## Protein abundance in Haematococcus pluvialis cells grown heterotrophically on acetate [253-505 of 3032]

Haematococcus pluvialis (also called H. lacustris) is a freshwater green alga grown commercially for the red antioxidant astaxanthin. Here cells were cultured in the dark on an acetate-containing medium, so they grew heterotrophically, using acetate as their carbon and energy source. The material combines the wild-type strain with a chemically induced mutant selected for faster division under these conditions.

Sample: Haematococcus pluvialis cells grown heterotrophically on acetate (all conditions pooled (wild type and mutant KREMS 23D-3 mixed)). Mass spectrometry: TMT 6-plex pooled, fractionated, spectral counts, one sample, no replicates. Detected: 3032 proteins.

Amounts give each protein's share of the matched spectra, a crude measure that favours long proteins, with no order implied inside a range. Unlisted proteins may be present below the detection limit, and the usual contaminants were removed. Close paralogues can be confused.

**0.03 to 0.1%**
Zeta-carotene desaturase (A0A0K0TQ45); Prolycopene isomerase (A0A699YFD9); Zeaxanthin epoxidase, chloroplastic (A0A699ZBU1); Plastid carotenoid epsilon-ring hydroxylase (CYP97C) [V5K5Q9]; Acyl carrier protein (G9B655); PII signaling protein (GLB1) [A0A1C9HJ08]; Ribosomal_L18_c domain-containing protein (HaLaN_00015) [A0A699YEM8]; Uncharacterized protein (HaLaN_00029) [A0A699YHY1]; Protein transport protein Sec61 subunit alpha (HaLaN_00031) [A0A699Y8F9]; PPM-type phosphatase domain-containing protein (HaLaN_00071) [A0A6A0A0W8]; ATP-dependent RNA helicase (HaLaN_00088) [A0A699Y5U8]; 30S ribosomal protein S16, chloroplastic (HaLaN_00147) [A0A699YCS4]; 40S ribosomal protein S19 (HaLaN_00368) [A0A699YDA6]; G domain-containing protein (HaLaN_00407) [A0A699Y734]; PCI domain-containing protein (HaLaN_00435) [A0A699YG05]; LCI420 protein (HaLaN_00555) [A0A699Y705]; Tr-type G domain-containing protein (HaLaN_00686) [A0A699Y7F3]; Uncharacterized protein (HaLaN_00703) [A0A699YGH9]; ABC transporter domain-containing protein (HaLaN_00719) [A0A699Y7H9]; Uncharacterized protein (HaLaN_00720) [A0A699Y9Y5]; Ig-like domain-containing protein (HaLaN_00751) [A0A699YGL7].
3-isopropylmalate dehydratase (HaLaN_00847) [A0A699ZIY9]; Uncharacterized protein (HaLaN_00955) [A0A699YTG0]; GTP-binding protein YPTC1 (HaLaN_01048) [A0A699YAQ7]; Proteasome subunit alpha type (HaLaN_01053) [A0A699YAN7]; Glutaredoxin-dependent peroxiredoxin (HaLaN_01255) [A0A699YFH4]; TIP120 domain-containing protein (HaLaN_01427) [A0A699YIQ0]; Uncharacterized protein (HaLaN_01461) [A0A699YBQ0]; Eukaryotic translation initiation factor 3 subunit E (HaLaN_01495) [A0A699Y9C8]; Uncharacterized protein (HaLaN_01928) [A0A699YAG1]; ACT domain-containing protein (HaLaN_02107) [A0A699YWA2]; Uncharacterized protein (HaLaN_02211) [A0A699YKC2]; Magnesium-protoporphyrin IX monomethyl ester (oxidative) cyclase (HaLaN_02229) [A0A699YKP6]; T-complex protein 1 subunit gamma (HaLaN_02255) [A0A699YKG8]; RRM domain-containing protein (HaLaN_02334) [A0A699YDP3]; Translocon-associated protein subunit beta (HaLaN_02455) [A0A699YE40]; 40S ribosomal protein SA (HaLaN_02662) [A0A699YCQ3]; phosphogluconate dehydrogenase (NADP(+)-dependent, decarboxylating) (HaLaN_02761) [A0A699YP30]; Eukaryotic translation initiation factor 5A (HaLaN_02885) [A0A699YEX4]; Uncharacterized protein (HaLaN_03000) [A0A699YPK2]; Pre-mRNA-splicing factor SLU7 (HaLaN_03083) [A0A699YMY9]; Methenyltetrahydrofolate cyclohydrolase (HaLaN_03192) [A0A699Z9W2].
Uncharacterized protein (HaLaN_03261) [A0A699YDZ2]; Aldehyde-alcohol dehydrogenase (HaLaN_03483) [A0A699YQQ7]; Glutathione S-transferase 3, mitochondrial (HaLaN_03640) [A0A699YKY4]; T-complex protein 1 subunit delta (HaLaN_03716) [A0A699YHM6]; Aamy domain-containing protein (HaLaN_03738) [A0A699YPS5]; RRM domain-containing protein (HaLaN_03852) [A0A699YH97]; Transmembrane 9 superfamily member (HaLaN_04392) [A0A699YGR2]; Eukaryotic translation initiation factor 3 subunit L (HaLaN_04407) [A0A699YGM6]; Alanine transaminase (HaLaN_04431) [A0A699YGJ6]; 26S proteasome regulatory subunit (HaLaN_04486) [A0A699YRE4]; Uncharacterized protein (HaLaN_04578) [A0A699YNT7]; GTP-binding nuclear protein (HaLaN_04686) [A0A699YRH5]; Ubiquitin-like 1-activating enzyme E1A (HaLaN_04780) [A0A699YS33]; T-complex protein 1 subunit beta (HaLaN_04804) [A0A699YRS9]; 26S proteasome non-ATPase regulatory subunit 2 homolog (HaLaN_04952) [A0A699YI37]; Cytochrome P450 (HaLaN_04954) [A0A699YKF4]; Flagellar associated protein (HaLaN_04977) [A0A699YJU1]; Formamidase (HaLaN_05101) [A0A699YSH5]; Geranylgeranyl pyrophosphate synthase GGPPS1 (HaLaN_05225) [A0A699YQD3]; Uncharacterized protein (HaLaN_05227) [A0A699YIH1]; Astaxanthin vesicles associated protein (HaLaN_05228) [A0A699YKH7].
Serine/threonine-protein phosphatase (HaLaN_05490) [A0A699YJ20]; eIF3 p110 (HaLaN_05563) [A0A699YJJ8]; Importin subunit alpha (HaLaN_05616) [A0A699YLW7]; Prohibitin (HaLaN_05665) [A0A699YM10]; PCI domain-containing protein (HaLaN_05906) [A0A699YM33]; Epimerase domain-containing protein (HaLaN_05963) [A0A699YM83]; TOG domain-containing protein (HaLaN_06016) [A0A699YKQ6]; Mg-por_mtran_C domain-containing protein (HaLaN_06051) [A0A699Z5I6]; Cytochrome c oxidase subunit II (HaLaN_06154) [A0A699YX59]; ABC transporter domain-containing protein (HaLaN_06221) [A0A699YL61]; GrpE protein homolog (HaLaN_06285) [A0A699YNJ7]; RRM domain-containing protein (HaLaN_06360) [A0A699YVU0]; Pyruvate kinase (HaLaN_06731) [A0A699YU80]; Lysine--tRNA ligase (HaLaN_06828) [A0A699YQ06]; Threonine--tRNA ligase (HaLaN_06850) [A0A699YQ25]; RanBD1 domain-containing protein (HaLaN_06904) [A0A699ZBB2]; Spliceosome-associated protein 130 B isoform C (HaLaN_06918) [A0A699YQB4]; RRM domain-containing protein (HaLaN_06993) [A0A699YY48]; GDP-L-fucose synthase (HaLaN_07000) [A0A699YXC4]; Superoxide dismutase (HaLaN_07122) [A0A699YMT3]; SAC domain-containing protein (HaLaN_07218) [A0A699YYK6].
Methionine adenosyltransferase (HaLaN_07458) [A0A699YPH6]; ArsA/GET3 Anion-transporting ATPase-like domain-containing protein (HaLaN_07678) [A0A699Z934]; GST N-terminal domain-containing protein (HaLaN_07985) [A0A699YSR3]; Acetokinase (HaLaN_08030) [A0A699YRV7]; Adenosine kinase (HaLaN_08125) [A0A699Z0A6]; Mitochondrial import receptor subunit TOM40 (HaLaN_08155) [A0A699YRI7]; Chlorophyll a-b binding protein, chloroplastic (HaLaN_08302) [A0A699Z0W4]; Eukaryotic translation initiation factor 3 subunit H (HaLaN_08390) [A0A699YR67]; Pyruvate kinase (HaLaN_08403) [A0A699YTV7]; NADH dehydrogenase [ubiquinone] flavoprotein 1, mitochondrial (HaLaN_08556) [A0A699ZBE8]; Uncharacterized protein (HaLaN_08686) [A0A699YRQ7]; TPR_REGION domain-containing protein (HaLaN_08779) [A0A699YUS2]; PFK domain-containing protein (HaLaN_08996) [A0A699YVA1]; Histone H4 (HaLaN_09141) [A0A699Z2R0]; Aminotran_5 domain-containing protein (HaLaN_09219) [A0A699YUX3]; Chaperonin complex component (HaLaN_09238) [A0A699YT33]; WW domain-containing protein (HaLaN_09667) [A0A699YU26]; Chorismate synthase (HaLaN_09873) [A0A699Z3F2]; Malate dehydrogenase (HaLaN_10120) [A0A699Z4C0]; Guanosine nucleotide diphosphate dissociation inhibitor (HaLaN_10276) [A0A699Z4P5]; Uncharacterized protein (HaLaN_10648) [A0A699YWF1].
pyruvate dehydrogenase (acetyl-transferring) (HaLaN_10782) [A0A699YYP4]; PSI subunit V (HaLaN_10804) [A0A699YWR2]; ADP-ribosylation factor, putative, expressed (HaLaN_10812) [A0A699YZP3]; Phosphoglycerate kinase (HaLaN_10850) [A0A699YYV6]; Dihydroxy-acid dehydratase (HaLaN_10901) [A0A699YWZ4]; Chlorophyll a-b binding protein, chloroplastic (HaLaN_10920) [A0A699ZGS8]; WPP domain-containing protein (HaLaN_10924) [A0A699YZX9]; RuvB-like helicase (HaLaN_11355) [A0A699Z7B7]; Uncharacterized protein (HaLaN_11525) [A0A699Z006]; Uncharacterized protein (HaLaN_11587) [A0A699Z0R1]; Sacchrp_dh_NADP domain-containing protein (HaLaN_11721) [A0A699ZL13]; Phosphoribulokinase (HaLaN_11726) [A0A699Z1A4]; AAA+ ATPase domain-containing protein (HaLaN_11752) [A0A699YYZ5]; AP complex subunit beta (HaLaN_12212) [A0A699Z1I7]; DJ-1/PfpI family (HaLaN_12232) [A0A699Z9I6]; Proteasome subunit beta (HaLaN_12409) [A0A699Z1Z8]; Coatomer subunit beta (HaLaN_12461) [A0A699Z0Q1]; Lipoyl-binding domain-containing protein (HaLaN_12495) [A0A699Z3J3]; Elongation factor Tu (HaLaN_12705) [A0A699Z199]; Uncharacterized protein (HaLaN_12736) [A0A699ZAR4]; 3-oxoacyl-[acyl-carrier-protein] reductase (HaLaN_12876) [A0A699Z1P2].
Glutaredoxin-dependent peroxiredoxin (HaLaN_12990) [A0A699ZL87]; PHB domain-containing protein (HaLaN_13128) [A0A699Z286]; Uncharacterized protein (HaLaN_13200) [A0A699Z3T0]; Chlorophyll a-b binding protein, chloroplastic (HaLaN_13210) [A0A699ZCJ5]; Rubredoxin-like domain-containing protein (HaLaN_13290) [A0A699Z5F8]; Malate dehydrogenase (HaLaN_13510) [A0A699Z4G6]; Uncharacterized protein (HaLaN_13754) [A0A699Z6Q4]; Rieske domain-containing protein (HaLaN_13790) [A0A699Z6U6]; Ras-related protein RHN1 (HaLaN_14054) [A0A699ZEV4]; Peptidylprolyl isomerase (HaLaN_14330) [A0A699Z6A8]; Trigger_C domain-containing protein (HaLaN_14504) [A0A699Z8N7]; Peptidyl-prolyl cis-trans isomerase (HaLaN_14512) [A0A699ZG63]; DEAD-box ATP-dependent RNA helicase (HaLaN_14655) [A0A699Z918]; EF-hand domain-containing protein (HaLaN_15051) [A0A699Z6M9]; TPM_phosphatase domain-containing protein (HaLaN_15077) [A0A699ZQU1]; A2M domain-containing protein (HaLaN_15196) [A0A699Z6X6]; Photosystem II polypeptide, chloroplastic (HaLaN_15221) [A0A699ZIA4]; Aldehyde oxidase/xanthine dehydrogenase first molybdopterin binding domain-containing protein (HaLaN_15555) [A0A699Z7T8]; ArsA_ATPase domain-containing protein (HaLaN_15738) [A0A699ZJY1]; Thylakoid lumenal 17.4 kDa protein, chloroplastic (HaLaN_15762) [A0A699Z9P0]; Serine/threonine-protein phosphatase 6 regulatory ankyrin repeat subunit C (HaLaN_15949) [A0A699ZA78].
AAA domain-containing protein (HaLaN_15991) [A0A699ZJ86]; DEAD box RNA helicase (HaLaN_16122) [A0A699ZCV3]; Alpha-1,4 glucan phosphorylase (HaLaN_16242) [A0A6A0AFW9]; MPN domain-containing protein (HaLaN_16522) [A0A699ZJ48]; Ribosomal_L18e/L15P domain-containing protein (HaLaN_16564) [A0A699ZAB2]; ADP-glucose pyrophosphorylase (HaLaN_16606) [A0A699ZAI7]; Alpha-soluble NSF attachment protein (HaLaN_16766) [A0A699ZJL2]; 3-isopropylmalate dehydrogenase (HaLaN_17155) [A0A699ZMB7]; Gamma carbonic anhydrase family protein (HaLaN_17252) [A0A699ZW55]; HABP4_PAI-RBP1 domain-containing protein (HaLaN_17301) [A0A699ZEC3]; ribose-5-phosphate isomerase (HaLaN_17429) [A0A699ZN19]; Glycerol-3-phosphate 1-O-acyltransferase (HaLaN_17559) [A0A699ZNC8]; Adenylate kinase (HaLaN_17812) [A0A699ZP07]; AAA domain-containing protein (HaLaN_18047) [A0A699ZE12]; FACT complex subunit (HaLaN_18147) [A0A699ZMU8]; Uncharacterized protein (HaLaN_18188) [A0A699ZQ33]; Molecular chaperone DnaK (HaLaN_18191) [A0A699ZMY4]; Methyltransferase (HaLaN_18207) [A0A699ZQI4]; Uncharacterized protein (HaLaN_18276) [A0A699ZN42]; AMP-binding domain-containing protein (HaLaN_18308) [A0A699ZEP9]; Iron-sulfur cluster assembly protein (HaLaN_18432) [A0A699ZF05].
Large ribosomal subunit protein uL3c (HaLaN_18435) [A0A699ZQV4]; UDP-glucuronate decarboxylase (HaLaN_18619) [A0A699ZF54]; RNA helicase (HaLaN_18775) [A0A699ZHN5]; Aspartate aminotransferase (HaLaN_19186) [A0A699ZST4]; FAD-binding FR-type domain-containing protein (HaLaN_19210) [A0A699ZU67]; Proliferating cell nuclear antigen (HaLaN_19363) [A0A699ZLL5]; S1 motif domain-containing protein (HaLaN_19495) [A0A699ZJB6]; Uncharacterized protein (HaLaN_19679) [A0A699ZU73]; Importin N-terminal domain-containing protein (HaLaN_19738) [A0A699ZJ15]; Indole-3-glycerol-phosphate synthase (HaLaN_19787) [A0A699ZUE3]; Proteasome subunit alpha type (HaLaN_19789) [A0A699ZVL2]; aspartate kinase (HaLaN_19890) [A0A699ZUM8]; Elongation factor P (HaLaN_20107) [A0A699ZJ34]; 60S acidic ribosomal protein P2 (HaLaN_20224) [A0A699ZL16]; Eukaryotic translation initiation factor 3-like protein (HaLaN_20377) [A0A699ZLE7]; Amidophosphoribosyltransferase (HaLaN_20535) [A0A699ZTR1]; Geranylgeranyl diphosphate reductase (HaLaN_20563) [A0A699ZLU8]; DUF1995 domain-containing protein (HaLaN_20644) [A0A699ZJZ1]; Golgi apparatus protein 1 (HaLaN_20773) [A0A699ZWZ7]; Uncharacterized protein (HaLaN_20784) [A0A699ZX04]; DUF3707 domain-containing protein (HaLaN_20940) [A0A699ZME4].
Multicopper ferroxidase (HaLaN_20957) [A0A699ZXB4]; NADPH-protochlorophyllide oxidoreductase (HaLaN_21149) [A0A699ZXR8]; Uncharacterized protein (HaLaN_21353) [A0A699ZVQ5]; Carbamoyl phosphate synthase, small subunit (HaLaN_21710) [A0A699ZS66]; Thioredoxin domain-containing protein (HaLaN_21730) [A0A699ZZR8]; Nucleoside diphosphate kinase (HaLaN_21760) [A0A6A0A7C4]; Dilute domain-containing protein (HaLaN_22129) [A0A699ZQ04]; Heat shock protein 90B (HaLaN_22378) [A0A699ZTQ3]; S15 ribosomal protein (HaLaN_22406) [A0A6A0A004]; 40S ribosomal protein S12 (HaLaN_22450) [A0A699ZQN6]; ATPase_AAA_core domain-containing protein (HaLaN_22539) [A0A699ZS29]; Uncharacterized protein (HaLaN_22543) [A0A699ZYE4]; Ribosomal_L7Ae domain-containing protein (HaLaN_22743) [A0A699ZQB0]; Proteasome subunit beta (HaLaN_22779) [A0A6A0A409]; eIF-3-epsilon (HaLaN_22809) [A0A699ZYV4]; Glutamyl-tRNA reductase (HaLaN_22869) [A0A6A0A0U1]; Chaperonin complex component (HaLaN_23300) [A0A699ZTT4]; Catalase (HaLaN_23360) [A0A699ZRI6]; Probable 6-phosphogluconolactonase (HaLaN_23451) [A0A699ZRP6]; Peptidylprolyl isomerase (HaLaN_23645) [A0A6A0A2E7]; Heat shock protein 70 (HaLaN_23771) [A0A6A0A0G4].
WHEP-TRS domain-containing protein (HaLaN_23867) [A0A699ZV93]; 30S ribosomal protein S9, chloroplastic (HaLaN_24137) [A0A6A0A244]; 40S ribosomal protein S17 (HaLaN_24421) [A0A6A0A2V5]; Peptidylprolyl isomerase (HaLaN_24563) [A0A699ZU57]; 50S ribosomal protein L27 (HaLaN_24785) [A0A6A0A1T9]; T-complex protein 1 subunit eta (HaLaN_25134) [A0A699ZW49]; ARID domain-containing protein (HaLaN_25166) [A0A6A0A4Z8]; Putative isocitrate dehydrogenase [NADP], mitochondrial (HaLaN_25425) [A0A699ZXI0]; RuBisCO large subunit-binding protein subunit alpha (HaLaN_25499) [A0A699ZXN2]; Piwi domain-containing protein (HaLaN_25640) [A0A699ZYX2]; Ribosomal_L14e domain-containing protein (HaLaN_25658) [A0A6A0A540]; Chloroplast CYP97B (HaLaN_25811) [A0A6A0A4A3]; Low-CO2 inducible (HaLaN_25860) [A0A6A0A3Y4]; WD_REPEATS_REGION domain-containing protein (HaLaN_26163) [A0A6A0A5J5]; NAD(P)-bd_dom domain-containing protein (HaLaN_26178) [A0A6A0A5N6]; NAD(P)-bd_dom domain-containing protein (HaLaN_26525) [A0A6A0A6E5]; Peptidyl-prolyl cis-trans isomerase (HaLaN_26669) [A0A6A0A6R7]; Kinesin motor domain-containing protein (HaLaN_26734) [A0A6A0A6U3]; Nuclear pre-mRNA splicing factor and U1 snRNP component (HaLaN_26950) [A0A6A0A8H6]; Golgi apparatus protein 1 (HaLaN_27172) [A0A6A0A7T4]; Uncharacterized protein (HaLaN_27325) [A0A6A0A898].
Uncharacterized protein (HaLaN_28027) [A0A6A0A9G0]; Oxygen-evolving enhancer protein 1, chloroplastic (HaLaN_28140) [A0A6A0ACA9]; REJ domain-containing protein (HaLaN_28324) [A0A6A0ABD8]; Oxygen-evolving enhancer protein 2, chloroplastic (HaLaN_28371) [A0A6A0ACA4]; Glutamate-1-semialdehyde aminotransferase (HaLaN_28387) [A0A6A0ACY9]; DJ-1_PfpI domain-containing protein (HaLaN_28623) [A0A6A0AB42]; D-lactate dehydrogenase (cytochrome) (HaLaN_29746) [A0A6A0AFJ1]; 50S ribosomal protein L11 (HaLaN_29790) [A0A6A0AF07]; ATPase_AAA_core domain-containing protein (HaLaN_29844) [A0A6A0AE36]; Ribosomal_S13_N domain-containing protein (HaLaN_30603) [A0A6A0AF72]; CPSase_L_D3 domain-containing protein (HaLaN_31287) [A0A6A0AHK5]; Peptidylprolyl isomerase (HaLaN_31304) [A0A6A0AHT4]; 60S ribosomal protein L18a (HaLaN_31966) [A0A6A0AKB0]; Malonyl coenzyme A acyl carrier protein transacylase (HaLaN_32744) [A0A6A0AKA2]; Cytochrome b559 subunit alpha (psbE) [A0A0S2IDC1]; Photosystem II 22 kDa protein (PsbS) [A0A2I6B3L6]; 50S ribosomal protein L2, chloroplastic (rpl2) [A0A0S2ID99]; 50S ribosomal protein L23, chloroplastic (rpl23) [A0A0S2IDW3]; 30S ribosomal protein S4, chloroplastic (rps4) [A0A0S2IDM2]; 30S ribosomal protein S8, chloroplastic (rps8) [A0A0S2IDX6]; 30S ribosomal protein S9, chloroplastic (rps9) [A0A0S2IDI1].
Thylakoid associated Ser/Thr-protein kinase stt7 (stt7) [A0A2I6B3M7].